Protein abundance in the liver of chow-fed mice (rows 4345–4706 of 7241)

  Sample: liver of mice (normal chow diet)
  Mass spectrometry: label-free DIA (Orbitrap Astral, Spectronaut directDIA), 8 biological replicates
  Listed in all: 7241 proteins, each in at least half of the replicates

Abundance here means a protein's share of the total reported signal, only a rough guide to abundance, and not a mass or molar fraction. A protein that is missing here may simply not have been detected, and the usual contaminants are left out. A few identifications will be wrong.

Mapkap1 (Target of rapamycin complex 2 subunit MAPKAP1) [Q8BKH7]: 13 ppm; Zc3hav1 (Zinc finger CCCH-type antiviral protein 1) [Q3UPF5]: 13 ppm; Vps37a (Vacuolar protein sorting-associated protein 37A) [Q8CHS8]: 13 ppm; Pank3 (Pantothenate kinase 3) [Q8R2W9]: 13 ppm; Cldnd1 (Claudin domain-containing protein 1) [Q9CQX5]: 13 ppm; Itga6 (Integrin alpha-6) [Q61739]: 13 ppm; Mvb12a (Multivesicular body subunit 12A) [Q78HU3]: 13 ppm; Ubr5 (E3 ubiquitin-protein ligase UBR5) [Q80TP3]: 13 ppm; Nup58 (Nucleoporin p58/p45) [Q8R332]: 13 ppm; Ormdl1 (ORM1-like protein 1) [Q921I0]: 13 ppm; Alkbh3 (Alpha-ketoglutarate-dependent dioxygenase alkB homolog 3) [Q8K1E6]: 13 ppm.
Sf3b4 (Splicing factor 3B subunit 4) [Q8QZY9]: 13 ppm; Rela (Transcription factor p65) [Q04207]: 13 ppm; Ckap4 (Cytoskeleton-associated protein 4) [Q8BMK4]: 13 ppm; Urm1 (Ubiquitin-related modifier 1) [Q9D2P4]: 13 ppm; Zmiz1 (Zinc finger MIZ domain-containing protein 1) [Q6P1E1]: 13 ppm; Usp16 (Ubiquitin carboxyl-terminal hydrolase 16) [Q99LG0]: 13 ppm; Vps8 (Vacuolar protein sorting-associated protein 8 homolog) [Q0P5W1]: 13 ppm; Dynll1 (Dynein light chain 1, cytoplasmic) [P63168]: 13 ppm; Alg11 (GDP-Man:Man(3)GlcNAc(2)-PP-Dol alpha-1,2-mannosyltransferase) [Q3TZM9]: 13 ppm; Ubr3 (E3 ubiquitin-protein ligase UBR3) [Q5U430]: 13 ppm; Urgcp (Up-regulator of cell proliferation) [Q5NCI0]: 13 ppm.
Pdzd8 (PDZ domain-containing protein 8) [B9EJ80]: 13 ppm; Septin6 (Septin-6) [Q9R1T4]: 13 ppm; Q9CRC3 (UPF0235 protein C15orf40 homolog): 13 ppm; Snx14 (Sorting nexin-14) [Q8BHY8]: 13 ppm; Cavin1 (Caveolae-associated protein 1) [O54724]: 13 ppm; Gorasp1 (Golgi reassembly-stacking protein 1) [Q91X51]: 13 ppm; Sipa1 (Signal-induced proliferation-associated protein 1) [P46062]: 13 ppm; Myh4 (Myosin-4) [Q5SX39]: 13 ppm; Aip (AH receptor-interacting protein) [O08915]: 13 ppm; Slc25a24 (Mitochondrial adenyl nucleotide antiporter SLC25A24) [Q8BMD8]: 13 ppm; Chd6 (Chromodomain-helicase-DNA-binding protein 6) [A3KFM7]: 13 ppm.
Wnk1 (Serine/threonine-protein kinase WNK1) [P83741]: 13 ppm; Synpo (Synaptopodin) [Q8CC35]: 13 ppm, detected in 7 of 8; Psap (Prosaposin) [Q61207]: 13 ppm; Arhgap10 (Rho GTPase-activating protein 10) [Q6Y5D8]: 13 ppm; Prpf40b (Pre-mRNA-processing factor 40 homolog B) [Q80W14]: 13 ppm; Gripap1 (GRIP1-associated protein 1) [Q8VD04]: 13 ppm; Tsc22d1 (TSC22 domain family protein 1) [P62500]: 13 ppm; Arl15 (ADP-ribosylation factor-like protein 15) [Q8BGR6]: 13 ppm; Znf622 (Cytoplasmic 60S subunit biogenesis factor ZNF622) [Q91VY9]: 13 ppm; Bag4 (BAG family molecular chaperone regulator 4) [Q8CI61]: 13 ppm; Tyw1 (S-adenosyl-L-methionine-dependent tRNA 4-demethylwyosine synthase TYW1) [Q8BJM7]: 13 ppm.
Mcrip2 (MAPK regulated corepressor interacting protein 2) [Q9CQB2]: 13 ppm; Ceacam2 (Cell adhesion molecule CEACAM2) [Q925P2]: 13 ppm; Rbm26 (RNA-binding protein 26) [Q6NZN0]: 13 ppm; Usp40 (Ubiquitin carboxyl-terminal hydrolase 40) [Q8BWR4]: 13 ppm; Iqsec1 (IQ motif and SEC7 domain-containing protein 1) [Q8R0S2]: 13 ppm; Mrpl20 (Large ribosomal subunit protein bL20m) [Q9CQL4]: 13 ppm; Fhip1b (FHF complex subunit HOOK-interacting protein 1B) [Q3U2I3]: 13 ppm; Exoc1 (Exocyst complex component 1) [Q8R3S6]: 13 ppm; Naa38 (N-alpha-acetyltransferase 38, NatC auxiliary subunit) [Q9D2U5]: 13 ppm; Slc46a3 (Lysosomal proton-coupled steroid conjugate and bile acid symporter SLC46A3) [Q9DC26]: 13 ppm; Nrbp1 (Nuclear receptor-binding protein) [Q99J45]: 13 ppm.
Eif2ak2 (Interferon-induced, double-stranded RNA-activated protein kinase) [Q03963]: 13 ppm; Rps6ka3 (Ribosomal protein S6 kinase alpha-3) [P18654]: 13 ppm; Focad (Focadhesin) [A2AKG8]: 13 ppm; Col4a1 (Collagen alpha-1(IV) chain) [P02463]: 13 ppm; Pdlim7 (PDZ and LIM domain protein 7) [Q3TJD7]: 13 ppm; Ppm1k (Protein phosphatase Mn(2+)-dependent 1K) [Q8BXN7]: 13 ppm; Bnip3l (BCL2/adenovirus E1B 19 kDa protein-interacting protein 3-like) [Q9Z2F7]: 13 ppm; Dpagt1 (UDP-N-acetylglucosamine--dolichyl-phosphate N-acetylglucosaminephosphotransferase) [P42867]: 13 ppm; Cnot3 (CCR4-NOT transcription complex subunit 3) [Q8K0V4]: 13 ppm; Hmga1 (High mobility group protein HMG-I/HMG-Y) [P17095]: 13 ppm; Sars2 (Serine--tRNA ligase, mitochondrial) [Q9JJL8]: 13 ppm.
Nudt3 (Diphosphoinositol polyphosphate phosphohydrolase 1) [Q9JI46]: 13 ppm; Rogdi (Protein rogdi homolog) [Q3TDK6]: 13 ppm; Tmem63b (Mechanosensitive cation channel TMEM63B) [Q3TWI9]: 13 ppm; Emd (Emerin) [O08579]: 13 ppm; Tmem147 (BOS complex subunit TMEM147) [Q9CQG6]: 13 ppm; B3gat3 (Galactosylgalactosylxylosylprotein 3-beta-glucuronosyltransferase 3) [P58158]: 13 ppm; Cdh13 (Cadherin-13) [Q9WTR5]: 13 ppm; Gcc2 (GRIP and coiled-coil domain-containing protein 2) [Q8CHG3]: 13 ppm; Hgsnat (Heparan-alpha-glucosaminide N-acetyltransferase) [Q3UDW8]: 13 ppm; Masp2 (Mannan-binding lectin serine protease 2) [Q91WP0]: 13 ppm; Bnip2 (BCL2/adenovirus E1B 19 kDa protein-interacting protein 2) [O54940]: 13 ppm.
Secisbp2l (Selenocysteine insertion sequence-binding protein 2-like) [Q6A098]: 13 ppm; Wipi2 (WD repeat domain phosphoinositide-interacting protein 2) [Q80W47]: 13 ppm; Myo10 (Unconventional myosin-X) [F8VQB6]: 13 ppm; Abcd2 (ATP-binding cassette sub-family D member 2) [Q61285]: 13 ppm; Ythdc2 (3'-5' RNA helicase YTHDC2) [B2RR83]: 13 ppm; Q9CYI0 (Protein Njmu-R1): 13 ppm; Kalrn (Kalirin) [A2CG49]: 13 ppm; Sos1 (Son of sevenless homolog 1) [Q62245]: 13 ppm; Pusl1 (tRNA pseudouridine synthase-like 1) [A2ADA5]: 13 ppm; Maged1 (Melanoma-associated antigen D1) [Q9QYH6]: 13 ppm; Ttf1 (Transcription termination factor 1) [Q62187]: 13 ppm.
Ptpn3 (Tyrosine-protein phosphatase non-receptor type 3) [A2ALK8]: 13 ppm; Trappc6b (Trafficking protein particle complex subunit 6B) [Q9D289]: 13 ppm; C1galt1c1 (C1GALT1-specific chaperone 1) [Q9JMG2]: 13 ppm; Maea (E3 ubiquitin-protein transferase MAEA) [Q4VC33]: 13 ppm; Rictor (Rapamycin-insensitive companion of mTOR) [Q6QI06]: 13 ppm; Map3k4 (Mitogen-activated protein kinase kinase kinase 4) [O08648]: 13 ppm; Rap2b (Ras-related protein Rap-2b) [P61226]: 13 ppm; Pgs1 (CDP-diacylglycerol--glycerol-3-phosphate 3-phosphatidyltransferase, mitochondrial) [Q8BHF7]: 13 ppm; Slc35e1 (Solute carrier family 35 member E1) [Q8CD26]: 13 ppm; P01843 (Ig lambda-1 chain C region): 13 ppm; Tpst2 (Protein-tyrosine sulfotransferase 2) [O88856]: 13 ppm.
Thoc5 (THO complex subunit 5 homolog) [Q8BKT7]: 13 ppm; Entpd1 (Ectonucleoside triphosphate diphosphohydrolase 1) [P55772]: 13 ppm; Rabep2 (Rab GTPase-binding effector protein 2) [Q91WG2]: 13 ppm; Pcnx4 (Pecanex-like protein 4) [Q3UVY5]: 13 ppm; Lrp1b (Low-density lipoprotein receptor-related protein 1B) [Q9JI18]: 13 ppm; Ints10 (Integrator complex subunit 10) [Q8K2A7]: 12 ppm; Ikbkg (NF-kappa-B essential modulator) [O88522]: 12 ppm; Dctn5 (Dynactin subunit 5) [Q9QZB9]: 12 ppm; Rab24 (Ras-related protein Rab-24) [P35290]: 12 ppm; Zbtb33 (Transcriptional regulator Kaiso) [Q8BN78]: 12 ppm; Smad2 (Mothers against decapentaplegic homolog 2) [Q62432]: 12 ppm.
Bcar3 (Breast cancer anti-estrogen resistance protein 3 homolog) [Q9QZK2]: 12 ppm; Fbn2 (Fibrillin-2) [Q61555]: 12 ppm, detected in 5 of 8; Cd300lg (CMRF35-like molecule 9) [Q1ERP8]: 12 ppm; Ppp4r2 (Serine/threonine-protein phosphatase 4 regulatory subunit 2) [Q0VGB7]: 12 ppm; C1ra (Complement C1r-A subcomponent) [Q8CG16]: 12 ppm; Gatc (Glutamyl-tRNA(Gln) amidotransferase subunit C, mitochondrial) [Q8CBY0]: 12 ppm; Atxn2l (Ataxin-2-like protein) [Q7TQH0]: 12 ppm; Slc35f6 (Solute carrier family 35 member F6) [Q8VE96]: 12 ppm; Csf1r (Macrophage colony-stimulating factor 1 receptor) [P09581]: 12 ppm; Tmem115 (Transmembrane protein 115) [Q9WUH1]: 12 ppm; Dip2a (Disco-interacting protein 2 homolog A) [Q8BWT5]: 12 ppm.
Pum2 (Pumilio homolog 2) [Q80U58]: 12 ppm; Ralgapa2 (Ral GTPase-activating protein subunit alpha-2) [A3KGS3]: 12 ppm; Tmprss6 (Transmembrane protease serine 6) [Q9DBI0]: 12 ppm; Ptprj (Receptor-type tyrosine-protein phosphatase eta) [Q64455]: 12 ppm; Phospho1 (Phosphoethanolamine/phosphocholine phosphatase) [Q8R2H9]: 12 ppm; Tomm5 (Mitochondrial import receptor subunit TOM5 homolog) [B1AXP6]: 12 ppm; Wdr89 (WD repeat-containing protein 89) [Q9D0R9]: 12 ppm; Prkca (Protein kinase C alpha type) [P20444]: 12 ppm; Zmiz2 (Zinc finger MIZ domain-containing protein 2) [Q8CIE2]: 12 ppm; Dcaf7 (DDB1- and CUL4-associated factor 7) [P61963]: 12 ppm; Sun2 (SUN domain-containing protein 2) [Q8BJS4]: 12 ppm.
Nudt16l1 (Tudor-interacting repair regulator protein) [Q8VHN8]: 12 ppm; Col15a1 (Collagen alpha-1(XV) chain) [O35206]: 12 ppm; Myo9b (Unconventional myosin-IXb) [Q9QY06]: 12 ppm; Als2cl (ALS2 C-terminal-like protein) [Q60I26]: 12 ppm; Hyal2 (Hyaluronidase-2) [O35632]: 12 ppm; Pfkp (ATP-dependent 6-phosphofructokinase, platelet type) [Q9WUA3]: 12 ppm; Smpdl3a (Cyclic GMP-AMP phosphodiesterase SMPDL3A) [P70158]: 12 ppm; Fgd5 (FYVE, RhoGEF and PH domain-containing protein 5) [Q80UZ0]: 12 ppm; Tmem53 (Transmembrane protein 53) [Q9D0Z3]: 12 ppm; Stxbp6 (Syntaxin-binding protein 6) [Q8R3T5]: 12 ppm; Pcid2 (PCI domain-containing protein 2) [Q8BFV2]: 12 ppm.
Pex39 (Peroxisomal biogenesis factor 39) [Q9D727]: 12 ppm; Ncor1 (Nuclear receptor corepressor 1) [Q60974]: 12 ppm; Cdk7 (Cyclin-dependent kinase 7) [Q03147]: 12 ppm; Itfg1 (T-cell immunomodulatory protein) [Q99KW9]: 12 ppm; Tmem245 (Transmembrane protein 245) [B1AZA5]: 12 ppm; Znf318 (Zinc finger protein 318) [Q99PP2]: 12 ppm; Asah2 (Neutral ceramidase) [Q9JHE3]: 12 ppm; Nfyc (Nuclear transcription factor Y subunit gamma) [P70353]: 12 ppm; Rpf2 (Ribosome production factor 2 homolog) [Q9JJ80]: 12 ppm; Tgfbrap1 (Transforming growth factor-beta receptor-associated protein 1) [Q3UR70]: 12 ppm; Tmem41a (Transmembrane protein 41A) [Q9D8U2]: 12 ppm.
Mtres1 (Mitochondrial transcription rescue factor 1) [Q9CQF4]: 12 ppm; Padi2 (Protein-arginine deiminase type-2) [Q08642]: 12 ppm; St6gal1 (Beta-galactoside alpha-2,6-sialyltransferase 1) [Q64685]: 12 ppm; Dlg3 (Disks large homolog 3) [P70175]: 12 ppm; F13a1 (Coagulation factor XIII A chain) [Q8BH61]: 12 ppm; Tmem259 (Membralin) [Q8CIV2]: 12 ppm; Bsdc1 (BSD domain-containing protein 1) [Q80Y55]: 12 ppm; Atg9a (Autophagy-related protein 9A) [Q68FE2]: 12 ppm; Mapk9 (Mitogen-activated protein kinase 9) [Q9WTU6]: 12 ppm; Nup35 (Nucleoporin NUP35) [Q8R4R6]: 12 ppm; Tmem69 (Transmembrane protein 69) [Q3KQJ0]: 12 ppm.
Cog3 (Conserved oligomeric Golgi complex subunit 3) [Q8CI04]: 12 ppm; Dpt (Dermatopontin) [Q9QZZ6]: 12 ppm; Zfr (Zinc finger RNA-binding protein) [O88532]: 12 ppm; Pus1 (Pseudouridylate synthase 1 homolog) [Q9WU56]: 12 ppm; Sec13 (Protein SEC13 homolog) [Q9D1M0]: 12 ppm; Ggt5 (Glutathione hydrolase 5 proenzyme) [Q9Z2A9]: 12 ppm; Trim2 (Tripartite motif-containing protein 2) [Q9ESN6]: 12 ppm; Aqr (RNA helicase aquarius) [Q8CFQ3]: 12 ppm; Rabgap1 (Rab GTPase-activating protein 1) [A2AWA9]: 12 ppm; Bcl7c (B-cell CLL/lymphoma 7 protein family member C) [O08664]: 12 ppm; Avl9 (Late secretory pathway protein AVL9 homolog) [Q80U56]: 12 ppm.
C4bpa (C4b-binding protein) [P08607]: 12 ppm; Rhod (Rho-related GTP-binding protein RhoD) [P97348]: 12 ppm; Magix (PDZ domain-containing protein MAGIX) [Q4KL35]: 12 ppm; Ado (2-aminoethanethiol dioxygenase) [Q6PDY2]: 12 ppm; Jmjd8 (JmjC domain-containing protein 8) [Q3TA59]: 12 ppm; Ptgis (Prostacyclin synthase) [O35074]: 12 ppm; Pgm2l1 (Glucose 1,6-bisphosphate synthase) [Q8CAA7]: 12 ppm; Map4k5 (Mitogen-activated protein kinase kinase kinase kinase 5) [Q8BPM2]: 12 ppm; Gpc6 (Glypican-6) [Q9R087]: 12 ppm; Lama5 (Laminin subunit alpha-5) [Q61001]: 12 ppm; Lsm2 (U6 snRNA-associated Sm-like protein LSm2) [O35900]: 12 ppm.
Ggt6 (Glutathione hydrolase 6) [Q6PDE7]: 12 ppm; Tex10 (Testis-expressed protein 10) [Q3URQ0]: 12 ppm; Tusc2 (Tumor suppressor candidate 2) [Q9WVF8]: 12 ppm; Hcls1 (Hematopoietic lineage cell-specific protein) [P49710]: 12 ppm; Cebpa (CCAAT/enhancer-binding protein alpha) [P53566]: 12 ppm; Ubxn6 (UBX domain-containing protein 6) [Q99PL6]: 12 ppm; Prorp (Mitochondrial ribonuclease P catalytic subunit) [Q8JZY4]: 12 ppm; Lxn (Latexin) [P70202]: 12 ppm; Arap1 (Arf-GAP with Rho-GAP domain, ANK repeat and PH domain-containing protein 1) [Q4LDD4]: 12 ppm; Cacul1 (CDK2-associated and cullin domain-containing protein 1) [Q8R0X2]: 12 ppm; Myorg (Myogenesis-regulating glycosidase) [Q69ZQ1]: 12 ppm.
Ncf2 (Neutrophil cytosol factor 2) [O70145]: 12 ppm; Tmem102 (Transmembrane protein 102) [Q3UPR7]: 12 ppm; Cyb5r4 (Cytochrome b5 reductase 4) [Q3TDX8]: 12 ppm; Mea1 (Male-enhanced antigen 1) [Q64327]: 12 ppm; Alox5ap (Arachidonate 5-lipoxygenase-activating protein) [P30355]: 12 ppm; Gpc4 (Glypican-4) [P51655]: 12 ppm; Obscn (Obscurin) [A2AAJ9]: 12 ppm; Exosc2 (Exosome complex component RRP4) [Q8VBV3]: 12 ppm; Taf9b (Transcription initiation factor TFIID subunit 9B) [Q6NZA9]: 12 ppm; Xpo4 (Exportin-4) [Q9ESJ0]: 12 ppm; Trappc13 (Trafficking protein particle complex subunit 13) [Q3TIR1]: 12 ppm.
Glce (D-glucuronyl C5-epimerase) [Q9EPS3]: 12 ppm; Sdf2 (Stromal cell-derived factor 2) [Q9DCT5]: 12 ppm; Tpst1 (Protein-tyrosine sulfotransferase 1) [O70281]: 12 ppm; Wdr37 (WD repeat-containing protein 37) [Q8CBE3]: 12 ppm; Slc7a6os (Probable RNA polymerase II nuclear localization protein SLC7A6OS) [Q7TPE5]: 12 ppm; Pi4kb (Phosphatidylinositol 4-kinase beta) [Q8BKC8]: 12 ppm; Osbpl2 (Oxysterol-binding protein-related protein 2) [Q8BX94]: 12 ppm; Usp3 (Ubiquitin carboxyl-terminal hydrolase 3) [Q91W36]: 12 ppm; Dolk (Dolichol kinase) [Q8R2Y3]: 12 ppm; Slc36a1 (Proton-coupled amino acid transporter 1) [Q8K4D3]: 12 ppm; Trmt1 (tRNA (guanine(26)-N(2))-dimethyltransferase) [Q3TX08]: 12 ppm.
Crygn (Gamma-crystallin N) [Q8VHL5]: 12 ppm; Mrpl52 (Large ribosomal subunit protein mL52) [Q9D0Y8]: 12 ppm; Gtf2h1 (General transcription factor IIH subunit 1) [Q9DBA9]: 12 ppm; Phaf1 (Phagosome assembly factor 1) [Q922R1]: 12 ppm; Slc22a4 (Solute carrier family 22 member 4) [Q9Z306]: 12 ppm; Tgoln1 (Trans-Golgi network integral membrane protein 1) [Q62313]: 12 ppm; Nf1 (Neurofibromin) [Q04690]: 12 ppm; Pdzd11 (PDZ domain-containing protein 11) [Q9CZG9]: 12 ppm; Errfi1 (ERBB receptor feedback inhibitor 1) [Q99JZ7]: 12 ppm; Mtmr1 (Phosphatidylinositol-3-phosphate phosphatase MTMR1) [Q9Z2C4]: 12 ppm; Ipo8 (Importin-8) [Q7TMY7]: 12 ppm.
Fpgs (Folylpolyglutamate synthase, mitochondrial) [P48760]: 12 ppm; Synrg (Synergin gamma) [Q5SV85]: 12 ppm; Hyal1 (Hyaluronidase-1) [Q91ZJ9]: 12 ppm; Togaram1 (TOG array regulator of axonemal microtubules protein 1) [Q6A070]: 12 ppm; Msto1 (Protein misato homolog 1) [Q2YDW2]: 12 ppm; Ddx56 (Probable ATP-dependent RNA helicase DDX56) [Q9D0R4]: 12 ppm; Col6a6 (Collagen alpha-6(VI) chain) [Q8C6K9]: 12 ppm; Armc8 (Armadillo repeat-containing protein 8) [Q9DBR3]: 12 ppm; Agrn (Agrin) [A2ASQ1]: 12 ppm; Klhl9 (Kelch-like protein 9) [Q6ZPT1]: 12 ppm; Rbm3 (RNA-binding protein 3) [O89086]: 12 ppm.
Cd74 (H-2 class II histocompatibility antigen gamma chain) [P04441]: 11 ppm; Parg (Poly(ADP-ribose) glycohydrolase) [O88622]: 11 ppm; Pqbp1 (Polyglutamine-binding protein 1) [Q91VJ5]: 11 ppm; Cyp26a1 (Cytochrome P450 26A1) [O55127]: 11 ppm; Slc35c1 (GDP-fucose transporter 1) [Q8BLX4]: 11 ppm; Clp1 (Polyribonucleotide 5'-hydroxyl-kinase Clp1) [Q99LI9]: 11 ppm; Bloc1s2 (Biogenesis of lysosome-related organelles complex 1 subunit 2) [Q9CWG9]: 11 ppm; Rps6kb2 (Ribosomal protein S6 kinase beta-2) [Q9Z1M4]: 11 ppm; Lrrc41 (Leucine-rich repeat-containing protein 41) [Q8K1C9]: 11 ppm; Sgf29 (SAGA-associated factor 29) [Q9DA08]: 11 ppm; Isy1 (Pre-mRNA-splicing factor ISY1 homolog) [Q69ZQ2]: 11 ppm.
Eepd1 (Endonuclease/exonuclease/phosphatase family domain-containing protein 1) [Q3TGW2]: 11 ppm; Lgals3 (Galectin-3) [P16110]: 11 ppm; Anapc2 (Anaphase-promoting complex subunit 2) [Q8BZQ7]: 11 ppm; Copz2 (Coatomer subunit zeta-2) [Q9JHH9]: 11 ppm; Vps37c (Vacuolar protein sorting-associated protein 37C) [Q8R105]: 11 ppm; Rfk (Riboflavin kinase) [Q8CFV9]: 11 ppm; Lurap1l (Leucine rich adaptor protein 1-like) [Q8K2P1]: 11 ppm; Nrbp2 (Nuclear receptor-binding protein 2) [Q91V36]: 11 ppm; Chtop (Chromatin target of PRMT1 protein) [Q9CY57]: 11 ppm; Tmem230 (Transmembrane protein 230) [Q8CIB6]: 11 ppm; Cnot11 (CCR4-NOT transcription complex subunit 11) [Q9CWN7]: 11 ppm.
Tpd52l1 (Tumor protein D53) [O54818]: 11 ppm; Itgb3 (Integrin beta-3) [O54890]: 11 ppm; Tbc1d24 (TBC1 domain family member 24) [Q3UUG6]: 11 ppm; Depdc7 (DEP domain-containing protein 7) [Q91WS7]: 11 ppm; Ppp4c (Serine/threonine-protein phosphatase 4 catalytic subunit) [P97470]: 11 ppm; Tmem82 (Transmembrane protein 82) [Q8R115]: 11 ppm; Rrp12 (RRP12-like protein) [Q6P5B0]: 11 ppm; Col6a4 (Collagen alpha-4(VI) chain) [A2AX52]: 11 ppm, detected in 7 of 8; Ferry3 (FERRY endosomal RAB5 effector complex subunit 3) [Q91YN0]: 11 ppm; Cc2d1a (Coiled-coil and C2 domain-containing protein 1A) [Q8K1A6]: 11 ppm; Las1l (Ribosomal biogenesis protein LAS1L) [A2BE28]: 11 ppm.
Tk2 (Thymidine kinase 2, mitochondrial) [Q9R088]: 11 ppm; Exosc3 (Exosome complex component RRP40) [Q7TQK4]: 11 ppm; Tm6sf2 (Transmembrane 6 superfamily member 2) [Q8R1J1]: 11 ppm; Gxylt1 (Glucoside xylosyltransferase 1) [Q3UHH8]: 11 ppm; Hycc2 (Hyccin 2) [Q8C729]: 11 ppm; Nol6 (Nucleolar protein 6) [Q8R5K4]: 11 ppm; Zfyve26 (Zinc finger FYVE domain-containing protein 26) [Q5DU37]: 11 ppm; Sdf4 (45 kDa calcium-binding protein) [Q61112]: 11 ppm; Vps41 (Vacuolar protein sorting-associated protein 41 homolog) [Q5KU39]: 11 ppm; Gsk3a (Glycogen synthase kinase-3 alpha) [Q2NL51]: 11 ppm; Pex12 (Peroxisome assembly protein 12) [Q8VC48]: 11 ppm.
Tppp3 (Tubulin polymerization-promoting protein family member 3) [Q9CRB6]: 11 ppm, detected in 7 of 8; Nolc1 (Nucleolar and coiled-body phosphoprotein 1) [E9Q5C9]: 11 ppm; Golim4 (Golgi integral membrane protein 4) [Q8BXA1]: 11 ppm; F13b (Coagulation factor XIII B chain) [Q07968]: 11 ppm; Pnpla6 (Patatin-like phospholipase domain-containing protein 6) [Q3TRM4]: 11 ppm; Atp8b1 (Phospholipid-transporting ATPase IC) [Q148W0]: 11 ppm; Cln8 (Protein CLN8) [Q9QUK3]: 11 ppm; Dlgap4 (Disks large-associated protein 4) [B1AZP2]: 11 ppm; Skt (Sickle tail protein) [A2AQ25]: 11 ppm; Mpeg1 (Macrophage-expressed gene 1 protein) [A1L314]: 11 ppm; Rpl7l1 (Large ribosomal subunit protein uL30-like 1) [Q9D8M4]: 11 ppm.
Parn (Poly(A)-specific ribonuclease PARN) [Q8VDG3]: 11 ppm; Igkv12-41 (Immunoglobulin kappa chain variable 12-41) [P01635]: 11 ppm; Pglyrp2 (N-acetylmuramoyl-L-alanine amidase) [Q8VCS0]: 11 ppm; Gprin3 (G protein-regulated inducer of neurite outgrowth 3) [Q8BWS5]: 11 ppm; Fgl1 (Fibrinogen-like protein 1) [Q71KU9]: 11 ppm; Cbr3 (Carbonyl reductase [NADPH] 3) [Q8K354]: 11 ppm; TCAIM (T-cell activation inhibitor, mitochondrial) [Q66JZ4]: 11 ppm; Fabp3 (Fatty acid-binding protein, heart) [P11404]: 11 ppm; Celf2 (CUGBP Elav-like family member 2) [Q9Z0H4]: 11 ppm; Dnaaf5 (Dynein axonemal assembly factor 5) [B9EJR8]: 11 ppm; Stard13 (StAR-related lipid transfer protein 13) [Q923Q2]: 11 ppm.
Prg2 (Bone marrow proteoglycan) [Q61878]: 11 ppm; Ap5b1 (AP-5 complex subunit beta-1) [Q3TAP4]: 11 ppm; Rint1 (RAD50-interacting protein 1) [Q8BZ36]: 11 ppm; Marchf6 (E3 ubiquitin-protein ligase MARCHF6) [Q6ZQ89]: 11 ppm; Vps54 (Vacuolar protein sorting-associated protein 54) [Q5SPW0]: 11 ppm; Bst2 (Bone marrow stromal antigen 2) [Q8R2Q8]: 11 ppm; Rab19 (Ras-related protein Rab-19) [P35294]: 11 ppm, detected in 7 of 8; Qpctl (Glutaminyl-peptide cyclotransferase-like protein) [Q8BH73]: 11 ppm; Creb3l3 (Cyclic AMP-responsive element-binding protein 3-like protein 3) [Q91XE9]: 11 ppm; Nr3c1 (Glucocorticoid receptor) [P06537]: 11 ppm; Pecam1 (Platelet endothelial cell adhesion molecule) [Q08481]: 11 ppm.
Rprd1a (Regulation of nuclear pre-mRNA domain-containing protein 1A) [Q8VDS4]: 11 ppm; Trmt2a (tRNA (uracil-5-)-methyltransferase homolog A) [Q8BNV1]: 11 ppm; Utp20 (Small subunit processome component 20 homolog) [Q5XG71]: 11 ppm; Slc9a8 (Sodium/hydrogen exchanger 8) [Q8R4D1]: 11 ppm; Dctn4 (Dynactin subunit 4) [Q8CBY8]: 11 ppm; Ttc7b (Tetratricopeptide repeat protein 7B) [E9Q6P5]: 11 ppm; Nenf (Neudesin) [Q9CQ45]: 11 ppm; Xrcc1 (DNA repair protein XRCC1) [Q60596]: 11 ppm; Enpp6 (Glycerophosphocholine cholinephosphodiesterase ENPP6) [Q8BGN3]: 11 ppm; Gucy1a1 (Guanylate cyclase soluble subunit alpha-1) [Q9ERL9]: 11 ppm; Mrpl42 (Large ribosomal subunit protein mL42) [Q9CPV3]: 11 ppm.
Fntb (Protein farnesyltransferase subunit beta) [Q8K2I1]: 11 ppm; Mndal (Myeloid cell nuclear differentiation antigen-like protein) [D0QMC3]: 11 ppm; Prkg1 (cGMP-dependent protein kinase 1) [P0C605]: 11 ppm; Zc3h4 (Zinc finger CCCH domain-containing protein 4) [Q6ZPZ3]: 11 ppm; Synj1 (Synaptojanin-1) [Q8CHC4]: 11 ppm; Pde8a (High affinity cAMP-specific and IBMX-insensitive 3',5'-cyclic phosphodiesterase 8A) [O88502]: 11 ppm; Mpv17l2 (Mpv17-like protein 2) [Q8VIK2]: 11 ppm; Dph2 (2-(3-amino-3-carboxypropyl)histidine synthase subunit 2) [Q9CR25]: 11 ppm; Cog8 (Conserved oligomeric Golgi complex subunit 8) [Q9JJA2]: 11 ppm; Emg1 (Ribosomal RNA small subunit methyltransferase NEP1) [O35130]: 11 ppm; Wdr75 (WD repeat-containing protein 75) [Q3U821]: 11 ppm.
Ephb4 (Ephrin type-B receptor 4) [P54761]: 11 ppm; Ifit3 (Interferon-induced protein with tetratricopeptide repeats 3) [Q64345]: 11 ppm; Gpr155 (Lysosomal cholesterol signaling protein) [A2AWR3]: 11 ppm; Grtp1 (Growth hormone-regulated TBC protein 1) [Q9D3N8]: 11 ppm; Ate1 (Arginyl-tRNA--protein transferase 1) [Q9Z2A5]: 11 ppm; Becn1 (Beclin-1) [O88597]: 11 ppm; Map2k2 (Dual specificity mitogen-activated protein kinase kinase 2) [Q63932]: 11 ppm; Kti12 (Protein KTI12 homolog) [Q9D1R2]: 11 ppm; Crbn (Protein cereblon) [Q8C7D2]: 11 ppm; Rbm15 (RNA-binding protein 15) [Q0VBL3]: 11 ppm; Rrm1 (Ribonucleoside-diphosphate reductase large subunit) [P07742]: 11 ppm.
Fdft1 (Squalene synthase) [P53798]: 11 ppm; Stk11 (Serine/threonine-protein kinase STK11) [Q9WTK7]: 11 ppm; Mctp2 (Multiple C2 and transmembrane domain-containing protein 2) [Q5RJH2]: 11 ppm; Eral1 (GTPase Era, mitochondrial) [Q9CZU4]: 11 ppm; Rcn3 (Reticulocalbin-3) [Q8BH97]: 11 ppm; Mtmr9 (Myotubularin-related protein 9) [Q9Z2D0]: 11 ppm; Dock4 (Dedicator of cytokinesis protein 4) [P59764]: 11 ppm; Tradd (Tumor necrosis factor receptor type 1-associated DEATH domain protein) [Q3U0V2]: 11 ppm; Hspbp1 (Hsp70-binding protein 1) [Q99P31]: 11 ppm; Lrrc28 (Leucine-rich repeat-containing protein 28) [Q3TX51]: 11 ppm.